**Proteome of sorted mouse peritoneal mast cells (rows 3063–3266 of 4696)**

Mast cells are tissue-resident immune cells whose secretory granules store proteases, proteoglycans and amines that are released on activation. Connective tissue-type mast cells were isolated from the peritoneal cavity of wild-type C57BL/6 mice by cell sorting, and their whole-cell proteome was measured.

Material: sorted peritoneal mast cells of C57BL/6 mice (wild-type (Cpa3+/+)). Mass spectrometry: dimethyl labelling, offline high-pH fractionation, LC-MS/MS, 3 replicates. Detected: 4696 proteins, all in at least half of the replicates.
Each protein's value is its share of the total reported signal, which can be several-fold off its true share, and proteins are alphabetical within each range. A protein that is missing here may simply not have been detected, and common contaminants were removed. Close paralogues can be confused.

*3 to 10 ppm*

| gene | accession |
| --- | --- |
| Aak1 | Q3UHJ0 |
| Acad10 | Q8K370 |
| Acsl4 | Q9QUJ7 |
| Adck5 | Q80V03 |
| Afdn | Q9QZQ1 |
| Agfg2 | Q80WC7 |
| Agpat4 | Q8K4X7 |
| Ahcyl1 | Q80SW1 |
| Aif1 | O70200 |
| Akap8l | Q9R0L7 |
| Ankhd1 | E9Q1M6 |
| Ap2s1 | P62743 |
| App | P12023 |
| Atxn1l | P0C7T6 |
| Bacc1 | Q9DCT6 |
| Bst1 | Q64277 |
| Camk1d | Q8BW96 |
| Card19 | Q9D1I2 |
| Ccnh | Q61458 |
| Cd36 | Q08857 |
| Cenpa | O35216 |
| Champ1 | Q8K327 |
| Chchd4 | Q8VEA4 |
| Chd2 | E9PZM4 |
| Chm | Q9QXG2 |
| Chmp1a | Q921W0 |
| Chp1 | P61022 |
| Cib1 | Q9Z0F4 |
| Coasy | Q9DBL7 |
| Commd10 | Q8JZY2 |
| Commd5 | Q8R395 |
| Cops7b | Q8BV13 |
| Crnkl1 | P63154 |
| Ctnnbl1 | Q9CWL8 |
| Cwc27 | Q3TKY6 |
| Dbr1 | Q923B1 |
| Dcp1a | Q91YD3 |
| Dctn5 | Q9QZB9 |
| Dcun1d1 | Q9QZ73 |
| Ddx47 | Q9CWX9 |
| Dffb | O54788 |
| Dhx36 | Q8VHK9 |
| Dimt1 | Q9D0D4 |
| Dnajc17 | Q91WT4 |
| Dpep2 | Q8C255 |
| Dpp8 | Q80YA7 |
| Ehbp1l1 | Q99MS7 |
| Ehd3 | Q9QXY6 |
| Ei24 | Q61070 |
| Elac2 | Q80Y81 |
| Emc4 | Q9CZX9 |
| Endod1 | Q8C522 |
| Eny2 | Q9JIX0 |
| Evi5 | P97366 |
| Faf2 | Q3TDN2 |
| Fbxl20 | Q9CZV8 |
| Fga | E9PV24 |
| Fgfr1op2 | Q9CRA9 |
| Fhip2a | Q8CDM8 |
| Ftsj3 | Q9DBE9 |
| Fut8 | Q9WTS2 |
| Gclm | O09172 |
| Gfm1 | Q8K0D5 |
| Gimap3/Gimap5 | Q99MI6 |
| Git1 | Q68FF6 |
| Gnpat | P98192 |
| Gpld1 | O70362 |
| Gpsm3 | Q3U1Z5 |
| Hccs | P53702 |
| Hdhd5 | Q91WM2 |
| Hint2 | Q9D0S9 |
| Hrg | Q9ESB3 |
| Il2rg | P34902 |
| Impa2 | Q91UZ5 |
| Ints4 | Q8CIM8 |
| Ipo11 | Q8K2V6 |
| Iqsec1 | Q8R0S2 |
| Irf2bp2 | E9Q1P8 |
| Irf4 | Q64287 |
| Isca2 | Q9DCB8 |
| Itgb5 | O70309 |
| Kynu | Q9CXF0 |
| Lig3 | P97386 |
| Lss | Q8BLN5 |
| Lyrm4 | Q8K215 |
| Madd | Q80U28 |
| Man1b1 | A2AJ15 |
| Man2c1 | Q91W89 |
| Mbd2 | Q9Z2E1 |
| Mettl3 | Q8C3P7 |
| Mier1 | Q5UAK0 |
| Mms19 | Q9D071 |
| Morc2a | Q69ZX6 |
| Mrm1 | Q99J25 |
| Mrpl15 | Q9CPR5 |
| Mrps22 | Q9CXW2 |
| Mrps23 | Q8VE22 |
| Mrps35 | Q8BJZ4 |
| Mtm1 | Q9Z2C5 |
| Myef2 | Q8C854 |
| Myh10 | Q61879 |
| Naa16 | Q9DBB4 |
| Nadk2 | Q8C5H8 |
| Ndrg3 | Q9QYF9 |
| Ndufs6 | P52503 |
| Necap2 | Q9D1J1 |
| Nek7 | Q9ES74 |
| Nfasc | Q810U3 |
| Nfatc3 | P97305 |
| Ngly1 | Q9JI78 |
| Nhp2 | Q9CRB2 |
| Nhsl2 | B1AXH1 |
| Nop10 | Q9CQS2 |
| Nt5dc1 | Q8C5P5 |
| Nudt16 | Q6P3D0 |
| Nup35 | Q8R4R6 |
| Nvl | Q9DBY8 |
| Osgep | Q8BWU5 |
| Otulin | Q3UCV8 |
| Parp4 | E9PYK3 |
| Pax5 | Q02650 |
| Pcif1 | P59114 |
| Pcyt2 | Q922E4 |
| Pdcd5 | P56812 |
| Pde6d | O55057 |
| Pef1 | Q8BFY6 |
| Pggt1b | Q8BUY9 |
| Phf2 | Q9WTU0 |
| Phip | Q8VDD9 |
| Pin1 | Q9QUR7 |
| Pin4 | Q9CWW6 |
| Pla2g4a | P47713 |
| Plaat3 | Q8R3U1 |
| Plcb2 | A3KGF7 |
| Pls3 | Q99K51 |
| Plscr1 | Q9JJ00 |
| Polr2g | P62488 |
| Pop1 | Q9D4G5 |
| Ppp1r11 | Q8K1L5 |
| Ppp4c | P97470 |
| Ppwd1 | Q8CEC6 |
| Pqbp1 | Q91VJ5 |
| Prmt5 | Q8CIG8 |
| Prp4k | Q61136 |
| Pxk | Q8BX57 |
| Rab22a | P35285 |
| Rabggta | Q9JHK4 |
| Rabif | Q91X96 |
| Rala | P63321 |
| Ralb | Q9JIW9 |
| Ranbp9 | P69566 |
| Rbck1 | Q9WUB0 |
| Reps1 | O54916 |
| Rfx1 | P48377 |
| Rnaset2 | Q9CQ01 |
| Rpap3 | Q9D706 |
| Rras | P10833 |
| RtcA | Q9D7H3 |
| Sbf1 | Q6ZPE2 |
| Sccpdh | Q8R127 |
| Scrn2 | Q8VCA8 |
| Sde2 | Q8K1J5 |
| Sdf4 | Q61112 |
| Selenoh | Q3UQA7 |
| Sh3bgrl2 | Q8BG73 |
| Slc35a1 | Q61420 |
| Specc1 | Q5SXY1 |
| Srrm1 | Q52KI8 |
| Stag1 | Q9D3E6 |
| Stat2 | Q9QXJ2 |
| Stat6 | P52633 |
| Steap3 | Q8CI59 |
| Sting1 | Q3TBT3 |
| Sun1 | Q9D666 |
| Svil | Q8K4L3 |
| Taco1 | Q8K0Z7 |
| Tbcc | Q8VCN9 |
| Tbrg4 | Q91YM4 |
| Tbxas1 | P36423 |
| Tfeb | Q9R210 |
| Thoc6 | Q5U4D9 |
| Tma16 | Q9CR02 |
| Tmco1 | Q921L3 |
| Toe1 | Q9D2E2 |
| Triap1 | Q9D8Z2 |
| Tspan13 | Q9D8C2 |
| Tubg1/Tubg2 | P83887 |
| Tubgcp3 | P58854 |
| Tut4 | B2RX14 |
| Ubxn4 | Q8VCH8 |
| Usp3 | Q91W36 |
| Vars2 | Q3U2A8 |
| Vps18 | Q8R307 |
| Vps41 | Q5KU39 |
| Vps51 | Q3UVL4 |
| Vps53 | Q8CCB4 |
| Wdr12 | Q9JJA4 |
| Xpo4 | Q9ESJ0 |
| Ybx3 | Q9JKB3 |
| Yipf5 | Q9EQQ2 |
| Ythdf3 | Q8BYK6 |
| Zbtb8os | Q505B7 |
| Zc3h15 | Q3TIV5 |
| Znf706 | Q9D115 |